Mitotic checkpoint protein BUB3 (I79_018864) in Cricetulus griseus [G3I5V6]

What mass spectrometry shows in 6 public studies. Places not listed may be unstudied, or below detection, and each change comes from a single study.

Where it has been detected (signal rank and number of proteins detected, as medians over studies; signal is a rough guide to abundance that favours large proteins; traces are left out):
- CHO-K1GS cells  no. 480 of 4700 (1 study)
- CHO cells  no. 320 of 1100 (1 study)
- CHO-K1 cells  no. 650 of 4400 (3 studies, 470 to 800)
- V79 cells  no. 610 of 2200 (1 study)

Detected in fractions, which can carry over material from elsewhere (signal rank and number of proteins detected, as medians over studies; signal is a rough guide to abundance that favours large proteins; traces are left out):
- CHO cells, subcellular fractions pooled  no. 1400 of 4600 (1 study)

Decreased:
- stationary phase (168 h) vs exponential growth phase (96 h), in non-antibody-producing CHO-K1GS cells grown in shake-flask culture: 1.5-fold (n=4)